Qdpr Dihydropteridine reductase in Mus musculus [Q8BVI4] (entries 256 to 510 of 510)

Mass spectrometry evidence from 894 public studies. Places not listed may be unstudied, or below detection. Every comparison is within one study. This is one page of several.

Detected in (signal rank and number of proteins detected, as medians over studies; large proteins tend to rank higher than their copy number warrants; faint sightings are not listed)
- pericytes	#1400 of 5000 (1 study)
- back skin	#1200 of 3600 (1 study)
- lineage-negative bone marrow cells	#1200 of 4000 (1 study)
- MPC3 cells	#1000 of 2500 (1 study)
- neocortex	#1400 of 5100 (1 study)
- aortic arch	#880 of 1900 (2 studies, 740 to 1000)
- aortic root	#990 of 2400 (1 study)
- MEF cells	#1400 of 5100 (1 study)
- CLU177 cells	#1300 of 4100 (1 study)
- muscle stem cells	#1500 of 5900 (2 studies, 840 to 2200)
- activated T cells	#980 of 2300 (1 study)
- colon epithelial cells	#1400 of 4700 (5 studies, 1200 to 2700)
- rod photoreceptors	#680 of 1100 (1 study)
- Ba/F3 cells	#1500 of 4900 (3 studies, 1100 to 1600)
- bone marrow	#1400 of 4400 (4 studies, 560 to 1800)
- LLC cells	#1600 of 5500 (1 study)
- mammary xenograft tumor (Homo sapiens with Mus musculus)	#1900 of 8100 (1 study)
- podocytes	#1600 of 5500 (2 studies, 1100 to 2000)
- activated splenocytes	#1500 of 5000 (1 study)
- embryonic fibroblasts	#1500 of 5300 (24 studies, middle half 1300 to 2000)
- J774A.1 cells	#1700 of 5900 (1 study)
- AML12 cells	#1400 of 4100 (3 studies, 900 to 1700)
- Th17 cells	#1500 of 4600 (2 studies, 950 to 2000)
- Th2 cells	#1900 of 7200 (2 studies, 1700 to 2100)
- B16 cells	#1700 of 5600 (1 study)
- Pfa1 cells	#1400 of 4100 (1 study)
- ear dermis	#1000 of 2000 (1 study)
- lung fibroblasts	#1900 of 7100 (1 study)
- blood myeloid cells	#1800 of 6000 (1 study)
- NSC-34 cells	#1800 of 6300 (1 study)
- MutuDC cells	#1800 of 6400 (1 study)
- C2C12 myoblasts	#960 of 1700 (1 study)
- 3T3-L1 adipocytes	#1300 of 3000 (1 study)
- NIH-3T3 cells	#1600 of 4600 (8 studies, middle half 1500 to 2100)
- lung neutrophils	#1500 of 4000 (2 studies)
- spinal cord stem cell cultures	#1700 of 4900 (1 study)
- C2C12 myotubes	#1500 of 3700 (4 studies, 860 to 3600)
- skeletal muscle fibers	#1100 of 1800 (1 study)
- RAW264.7 cells (Mus musculus with Streptococcus suis)	#1300 of 2800 (1 study)
- colon crypt stem cells	#1000 of 1600 (1 study)
- forepaw	#1500 of 3500 (1 study)
- AML cells	#1900 of 5600 (1 study)
- glomerular endothelial cells	#1600 of 4000 (1 study)
- splenic CD4+ T cells	#1100 of 1700 (1 study)
- colon absorptive progenitor cells	#1000 of 1600 (1 study)
- CT26 cells	#1200 of 2100 (1 study)
- Hepa 1-6 cells	#2000 of 6100 (2 studies, 1900 to 2200)
- mIMCD-3 cells	#1900 of 5100 (2 studies, 1500 to 2200)
- skin	#1300 of 2600 (3 studies, 840 to 1500)
- iKras PDAC cells	#1900 of 5100 (1 study)
- colon (Mus musculus with Citrobacter rodentium)	#1800 of 4700 (1 study)
- colon epithelium (Mus musculus with Citrobacter rodentium)	#2100 of 6300 (1 study)
- bone marrow neutrophils	#1700 of 4000 (3 studies, 1700 to 1900)
- kidney medullary cells	#1800 of 4200 (1 study)
- KPK cells	#1600 of 3700 (1 study)
- back skin dermis	#1200 of 1900 (1 study)
- bone marrow monocytes	#1800 of 4100 (1 study)
- mesangial cells	#1700 of 3500 (1 study)
- Y1 cells	#1700 of 3400 (1 study)
- renal proximal tubule cells	#1300 of 2000 (1 study)
- muscle satellite cells	#1500 of 2700 (1 study)
- Hoxb8-derived neutrophils	#1800 of 3900 (1 study)
- synovial fluid cells	#1600 of 3100 (1 study)
- hepatoma cells	#2800 of 8600 (1 study)
- TtT/GF cells	#1300 of 2000 (1 study)
- cultured hippocampal neurons	#2000 of 4400 (1 study)
- skin fibroblasts	#2200 of 5400 (1 study)
- Pfa1 embryonic fibroblasts	#1300 of 1900 (1 study)
- fibroblasts	#2400 of 6400 (2 studies, 2200 to 2700)
- reticulocytes	#1400 of 2000 (1 study)
- liver-recruited macrophages	#2100 of 4600 (1 study)
- cardiac endothelial cells	#1400 of 2100 (1 study)
- tail tendon	#1500 of 2300 (1 study)
- granulosa cells	#1800 of 3200 (1 study)
- superior mesenteric artery	#1600 of 2400 (1 study)
- KP-1 cells	#1900 of 3600 (1 study)
- naive CD4+ T cells	#2200 of 3800 (3 studies, 1300 to 2600)
- MH22a cells	#2800 of 6300 (1 study)
- induced regulatory T cells	#2400 of 3800 (1 study)
- activated CD4+ T cells	#3200 of 4800 (1 study)
- E0771 cells	#3700 of 6000 (1 study)

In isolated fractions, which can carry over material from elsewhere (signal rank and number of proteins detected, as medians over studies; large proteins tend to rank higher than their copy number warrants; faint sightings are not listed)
- MIN6 cells, culture medium	#49 of 1100 (1 study)
- liver, cytoplasm	#140 of 6600 (1 study)
- liver, membranes	#170 of 3500 (1 study)
- hippocampus, soluble fraction	#110 of 1500 (1 study)
- cortical neuron neurites, neurites	#220 of 4500 (1 study)
- liver, extracellular vesicles	#120 of 1400 (1 study)
- iKras PDAC cells, OOPS organic phase	#180 of 2600 (1 study)
- liver, post-nuclear supernatant	#220 of 3800 (1 study)
- hippocampus, cytosol	#370 of 7800 (1 study)
- primary hepatocytes, culture medium	#240 of 2900 (1 study)
- striatum, synaptic membranes	#230 of 2700 (2 studies, 210 to 260)
- brain and spinal cord, myelin	#310 of 4400 (1 study)
- liver, nuclear extract	#390 of 6500 (1 study)
- kidney, nuclear extract	#420 of 7200 (1 study)
- skeletal muscle, soluble fraction	#290 of 3100 (1 study)
- heart, mitochondria	#290 of 3000 (1 study)
- hepatocytes, culture medium	#220 of 1400 (1 study)
- hippocampus, P2 membrane fraction	#330 of 2900 (1 study)
- hippocampus, synaptosomes	#430 of 4800 (5 studies, 260 to 1000)
- bone marrow-derived macrophages, culture medium	#220 of 1200 (1 study)
- brain, myelin	#180 of 840 (4 studies, 51 to 400)
- cerebral cortex, cytosol	#580 of 8200 (1 study)
- synaptosomes	#310 of 2300 (2 studies, 300 to 310)
- brain, extracellular vesicles	#260 of 1600 (4 studies, 150 to 980)
- cortical neuron soma, soma	#500 of 5800 (1 study)
- brain, synaptosomes	#280 of 1800 (1 study)
- striatum, synaptosomes	#620 of 7800 (1 study)
- MIN6 cells, extracellular vesicles	#230 of 1100 (1 study)
- mesothelial cells, cytosol	#480 of 4200 (1 study)
- cerebellum, synaptic membranes	#410 of 3000 (1 study)
- cortical cultures, culture medium (Mus musculus with Human alphaherpesvirus 1)	#400 of 2600 (1 study)
- small intestinal epithelial cells, cytosol	#560 of 4900 (1 study)
- brain, mitochondria	#390 of 2400 (3 studies, 320 to 730)
- primary hepatocytes, insoluble fraction	#380 of 2200 (1 study)
- kidney, extracted fraction	#390 of 2300 (1 study)
- brain, synaptoneurosomes	#530 of 4300 (1 study)
- spinal cord, insoluble fraction	#510 of 3800 (1 study)
- brain, membranes	#510 of 3700 (4 studies, 140 to 840)
- cortical cultures, culture medium	#420 of 2500 (1 study)
- inferior colliculus, synaptosome-enriched P2 fraction	#600 of 4700 (1 study)
- bone marrow, cytoplasm	#760 of 7300 (1 study)
- cerebral cortex, synaptosomes	#710 of 6400 (2 studies, 450 to 980)
- cerebral cortex, synaptoneurosomes	#690 of 5500 (2 studies, 550 to 830)
- brain, synaptic vesicles	#540 of 3100 (1 study)
- MH-S cells, extracellular vesicles	#650 of 4300 (1 study)
- C2C12 cells, cytoplasm	#850 of 6900 (1 study)
- hippocampus, synaptic membranes	#550 of 2900 (1 study)
- MC38 cells, culture medium	#440 of 1800 (1 study)
- cerebral cortex, synaptic fraction	#450 of 1700 (1 study)
- liver, mitochondria	#550 of 2400 (3 studies, 480 to 630)
- frontal cortex, synaptosomes	#600 of 2800 (1 study)
- gonadal white adipocytes, culture medium	#1000 of 6900 (1 study)
- prefrontal cortex, synaptic membranes	#680 of 3100 (1 study)
- retina outer nuclear layer, outer nuclear layer	#710 of 3200 (1 study)
- stem cells, chromatin	#840 of 4300 (1 study)
- heart, membranes	#900 of 4900 (1 study)
- gastrocnemius muscle, soluble fraction	#850 of 4300 (1 study)
- hippocampus, FACS-sorted mossy fiber synaptosomes	#650 of 2400 (1 study)
- cancer-associated fibroblasts, culture medium	#790 of 3400 (1 study)
- embryonic stem cells, cytosol	#790 of 3300 (1 study)
- pancreas, soluble fraction	#870 of 4000 (1 study)
- heart left ventricle, soluble fraction	#870 of 3800 (1 study)
- embryonic stem cells, nucleus	#960 of 4200 (1 study)
- astrocytes, culture medium	#870 of 3400 (1 study)
- lung, nuclear extract	#1300 of 7400 (1 study)
- retina, membranes	#990 of 4200 (1 study)
- retina photoreceptor segments, photoreceptor segments	#840 of 3000 (1 study)
- brain microvessels, microvascular fragments	#1500 of 9100 (1 study)
- brain endothelial cells, extracellular vesicles	#1100 of 4900 (1 study)
- brown adipose tissue, mitochondria	#1000 of 4300 (1 study)
- brown adipocytes, mitochondria	#940 of 3200 (1 study)
- mesothelial cells, membranes	#1300 of 6000 (1 study)
- small intestinal epithelial cells, membranes	#1900 of 6400 (1 study)
- bone marrow, membranes	#2300 of 8500 (1 study)

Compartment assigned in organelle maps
- actin-binding proteins	cortical neurons
- cytoplasm	liver

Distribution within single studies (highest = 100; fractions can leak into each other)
- liver mitochondria 100, kidney mitochondria 66, brown adipose tissue mitochondria 44, heart mitochondria 8
- left ventricle 100, right ventricle 77, left atrium 43, right atrium 39
- liver 100, brain 69, kidney 54
- kidney 100, lung 59, thymus 27, spleen 21
- late 2-cell embryo 100, morula 100, 4-cell embryo 95, 8-cell embryo 89, down to blastocyst 36
- microglia 100, cultured microglia 56, BV-2 cells 39
- liver 100, kidney 47, brain 46
- liver 100, brain 91, skeletal muscle 85, kidney 84, down to lung 12
- dorsal spinal cord 100, sciatic nerve 38, dorsal root ganglion 23, paw skin 14
- fractions of neural stem cells: cytosol 100, whole 42, nucleus 8

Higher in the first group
- trametinib plus nintedanib (3 days) vs untreated, in secreted proteins in concentrated culture supernatant of mouse 9091 pancreatic cancer cells: 1.5x (n=3)
- trametinib plus nintedanib (7 days) vs untreated, in secreted proteins in concentrated culture supernatant of mouse 9091 pancreatic cancer cells: 1.7x (n=3)
- 4 weeks vs 1 week of age, in brain of C57BL/6J mice: 2.7x (n=9)
- 3 months vs 1 month old, wild type, in crude synaptic vesicle fraction from brains of mice: 1.7x (n=3)
- 10 months vs 1 month old, wild type, in crude synaptic vesicle fraction from brains of mice: 1.8x (n=3)
- Cstb knockout vs wild type, in cerebellar synaptosomes of postnatal day 14 mice: 2x (n=5)
- day 3 vs day 0 of reprogramming, CYLD-deficient, in mouse embryonic fibroblasts and early iPSC colonies during reprogramming with Yamanaka factors: 2.4x (n=3)
- Dmxl1 and Dmxl2 double knockout vs control sgRNA, in conditioned Opti-MEM medium (secretome) of doxycycline-induced Cas9 mouse embryonic fibroblasts: 1.6x (n=5)
- differentiated enterocyte-like state (Wnt inhibition with IWP-2) vs crypt-like state (Wnt stimulation with CHIR99021), in mini-gut organoids grown from mouse Lgr5+ intestinal stem cells in Matrigel: 2.1x (n=3)
- differentiated (Wnt inhibition, IWP-2) vs crypt-like (Wnt stimulation, CHIR99021), in mini-gut organoids grown in Matrigel from mouse Lgr5+ intestinal stem cells: 2x (n=3)
- 4 weeks vs 1 week of age, in kidney of C57BL/6J mice: 2x (n=10)
- postnatal day 30 vs postnatal day 1, wild type, in whole lenses of postnatal day 30 C57BL/6J mice vs whole lenses of postnatal day 1 C57BL/6J mice: 1.4x (n=3)
- 4 weeks vs 1 week of age, in liver of C57BL/6J mice: 2.9x (n=10)
- day 21 vs day 7 of osteogenic differentiation, in matrix vesicles isolated from extracellular matrix of MC3T3-E1 mouse osteoblast cultures: 1.3x (n=3)
- lean-mouse adipocyte EVs (ultracentrifugation) vs vehicle, in SILAC heavy-labelled mouse MIN6 insulinoma cells: 1.9x (n=4)
- Mfn2 knockout vs control, at 8 weeks, in YFP-high sorted Purkinje neurons of mice: 2x (n=3)
- IFN-γ activation vs resting, in phagosomes isolated from RAW264.7 mouse macrophages: quantified only in IFN-γ (n=3)

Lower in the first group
- angiotensin II infusion vs saline, in aorta segments of adult male Apoe-/- mice: 1.6x (n=48)
- high-fat diet vs regular chow diet, 6 months, in aorta of Ldlr-deficient mice: 1.7x (n=4)
- anti-IgM + IL-4 (40 h) vs naive, in B cells purified from lymph nodes of adult C57BL/6 mice: 1.6x (n=3)
- blastocyst vs full-grown oocyte, in blastocysts from C57BL/6J female x PWK/PhJ male mice, cultured in vitro from 8-cell embryos vs full-grown oocytes of C57BL/6J female mice: 3.1x (n=2)
- wild-type C. rodentium-attached cells (6 dpi) vs uninfected, in EpCAM+ colonic epithelial cells sorted from distal colon of C57BL/6 mice: 2.4x (n=3)
- CRM12 C. rodentium-attached cells (6 dpi) vs uninfected, in EpCAM+ colonic epithelial cells sorted from distal colon of C57BL/6 mice: 1.9x (n=3)
- TCR restimulation (4 h) vs unstimulated, in cytotoxic CD8+ T cells (CTL) generated in culture from P14 TCR-transgenic mouse lymphocytes: 2.8x (n=3)
- CYLD-deficient vs wild-type, day 3 of reprogramming, in mouse embryonic fibroblasts and early iPSC colonies during reprogramming with Yamanaka factors: 1.9x (n=3)
- CYLD-deficient vs wild-type, day 4 of reprogramming, in mouse embryonic fibroblasts and early iPSC colonies during reprogramming with Yamanaka factors: 1.6x (n=3)
- serum/LIF steady state vs 2iL ground state, in mouse E14Tg2a embryonic stem cells: 1.5x (n=3)
- epiblast-like stem cells (72 h) vs 2iL ground state, in mouse E14Tg2a embryonic stem cells: 1.9x (n=3)
- 2iL to serum/LIF for 1 day vs 2iL, in mouse E14Tg2a embryonic stem cells: 1.8x (n=3)
- 2iL to serum/LIF for 3 days vs 2iL, in mouse E14Tg2a embryonic stem cells: 1.6x (n=3)
- 8 weeks high-fat diet vs 8 weeks regular chow, in epididymal visceral white adipose tissue of mice: 5.6x (n=5)
- 4 weeks high-fat diet then 4 weeks chow vs 8 weeks regular chow, in epididymal visceral white adipose tissue of mice: 3.8x (n=5)
- COX10 knockout vs wild type, in gastrocnemius muscle of adult male mice: 1.6x (n=3)
- 72 h vs 0 h, in mouse embryonic stem cell-derived gastruloids: 1.8x (n=3)
- 96 h vs 0 h, in mouse embryonic stem cell-derived gastruloids: 1.6x (n=3)
- heterozygous Chchd10 mutant knock-in vs wild type, in heart tissue of mice: 1.3x (n=4)
- day 4 neutrophils vs day 0 progenitors, control cells, in neutrophils differentiated from mouse Hoxb8 cells for 4 days vs mouse Hoxb8 cell-derived progenitors, before differentiation: 2.1x (n=3)
- wild-type Citrobacter rodentium infection vs uninfected, in intestinal epithelial cells isolated from the colon of mice: 2x (n=2)
- unilateral ureteral obstruction vs sham operation, in kidney of adult mice: 4.6x (n=5)
- liver-specific Uox knockout vs control, in kidney of mice with hepatocyte-specific Uox deletion and control mice: 1.5x (n=6)
- DEN-induced tumor vs saline-treated liver, in mitochondria isolated from liver of adult C3H/HeJ mice: 1.7x (n=8)
- DEN-induced tumor vs nontumor tissue of DEN-treated mice, in mitochondria isolated from liver of adult C3H/HeJ mice: 1.7x (n=9)
- hepatocyte-specific HyD-LIR-Venus expression (Alb-Cre) vs HyD-LIR flox/flox control without Cre, in livers of 5-week-old HyD-LIR flox/flox mice: 2x
- Apc/Smad4 intestinal cancer cachexia vs wild-type littermates, females, in liver of C57BL/6N-background mice: 1.5x (n=2)
- Apc/Smad4 intestinal cancer cachexia vs wild-type littermates, males, in liver of C57BL/6N-background mice: 1.5x (n=2)
- SEKI melanoma xenograft cachexia vs tumour-free controls, females, in liver of BALB/c nude mice: 1.5x (n=2)
- SEKI melanoma xenograft cachexia vs tumour-free controls, males, in liver of BALB/c nude mice: 1.3x (n=2)
- CDAHFD vs regular chow, in liver of mice: 1.7x (n=6)
- CCl4 vs olive oil control, in liver of male C57BL/6 mice: 1.5x (n=3)
- MYC-driven hepatocellular carcinoma (MYC on) vs normal liver (MYC off), in liver of LAP-tTA/tetO-MYC mice: 3.2x (n=9)
- high-fat diet alternating with ketogenic diet vs high-fat diet alone, in liver of adult male C57BL/6J mice: 1.6x (n=2)
- advanced NASH (fibrotic) vs normal, in liver of mice: 1.7x (n=8)
- liver-specific Lonp1 knockout vs wild type, in liver of mice: 2.1x (n=3)
- hepatocyte-specific Atg7 knockout vs control, in cytoplasmic fraction of livers from 3-month-old C57BL/6 mice: 1.7x
- osmotic stress (sucrose 450 mosm/L, 24 h) vs control medium, both mock transfected, in mouse embryonic fibroblast (MEF) cells: 1.6x (n=5)
- 4F mini-oocytes (day 21) vs in vivo fully grown oocytes, in oocyte-like cells (mini-oocytes) induced in culture from mouse embryonic stem cells vs fully grown oocytes collected from ovaries of mice: 2x (n=3)
- valinomycin vs vehicle, in mouse NIH-3T3 fibroblasts: 3.9x (n=3)
- activated (CD11a-positive) vs control (CD11a-negative) CD4+ T cells, in wild-type mice, in flow-sorted splenic CD4+ T cells from Plasmodium chabaudi-infected mice at day 6 of infection: 2.5x (n=3)
- activated (CD11a-positive) vs control (CD11a-negative) CD4+ T cells, in P2rx7 knockout mice, in flow-sorted splenic CD4+ T cells from Plasmodium chabaudi-infected mice at day 6 of infection: 3.8x (n=3)
- glutamatergic neuron-specific Fbxo7 knockout vs wild type, in synaptic membrane fraction from striatum of mice: 1.5x (n=3)

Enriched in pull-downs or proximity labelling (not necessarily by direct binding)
- anti-Neuroligin 2 IP vs anti-Gria2/3 control IP, in immunoprecipitates from mouse hippocampus extract: 2.1x (n=4)
- photocatalyst CAT-S labeling vs no-catalyst control, in streptavidin pull-downs of mitochondrial proximity-labeled proteins from dissociated kidney cells of healthy C57BL/6 mice: 2.5x (n=3)
- BMAL1 pull-down vs IgG control, ZT7, in chromatin immunoprecipitates from formaldehyde-crosslinked lung of C57BL/6N mice: quantified only in BMAL1 ZT7 (n=3)
- CLOCK pull-down vs IgG control, ZT7, in chromatin immunoprecipitates from formaldehyde-crosslinked lung of C57BL/6N mice: quantified only in CLOCK ZT7 (n=3)
- APEX2 labeling vs APEX2-negative control, in streptavidin pull-downs from striatum of adult mice with APEX2 expressed in dopaminergic neurons: 6.2x (n=4)

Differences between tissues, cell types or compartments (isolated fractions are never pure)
- brain capillary fraction vs whole brain lysate, in Mus musculus: 3.5x lower (n=4)
- isolated brain endothelial cells vs full brain tissue, in Mus musculus: 3x lower (n=4)
- GFP-positive interneurons vs GFP-negative cells, both sham, in Mus musculus: 2.1x lower (n=6)
- dorsal spinal cord vs dorsal root ganglia, in Mus musculus: 4.4x higher (n=6)
- heart vs brown adipose tissue, in Mus musculus mitochondria: 4.4x lower (n=5)
- kidney vs liver, ZT10, in Mus musculus nuclear extract: 2.6x lower (n=3)
- abscess vs cortex, 4 days post infection, in Mus musculus: 4.4x lower (n=3)
- left atrium vs left ventricle, in heart tissue of mice: 2.3x lower (n=3)
- liver vs heart, in Mus musculus mitochondria: 12x higher (n=5)
- liver vs kidney, in Mus musculus: 1.4x higher (n=4)
- liver vs brain, in Mus musculus: 1.4x higher (n=2)
- liver vs brain, in Mus musculus: 2.1x higher (n=2)
- lung vs kidney, in Mus musculus: 1.9x lower (n=3)
- lung vs liver, in Mus musculus membranes: quantified only in Liver untreated (n=3)
- lung vs liver, ZT7, in Mus musculus nuclear extract: 2.2x lower (n=3)
- lung vs liver, ZT10, in Mus musculus nuclear extract: 13x lower (n=3)
- nucleus vs whole cell input, in mouse neural stem cells: 5.3x lower (n=4)
- nucleus vs cytosol, in mouse neural stem cells: 13x lower (n=4)
- sorted mast cells vs total peritoneal exudate cells, in Mus musculus: 2.6x higher (n=6)
- pDC vs cDC1, in Mus musculus: 1.8x higher (n=4)
- right atrium vs right ventricle, in heart tissue of mice: 1.9x lower (n=3)
- tendon vs central muscle, in soleus muscle of mice, dissected into parts: 2x lower (n=4)

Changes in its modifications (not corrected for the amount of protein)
- S56 phosphorylation (Q8BVI4): human ULK1 re-expression vs vector control, both starved in HBSS, in ULK1/ULK2 double knockout mouse embryonic fibroblasts: 9.1x higher (n=5)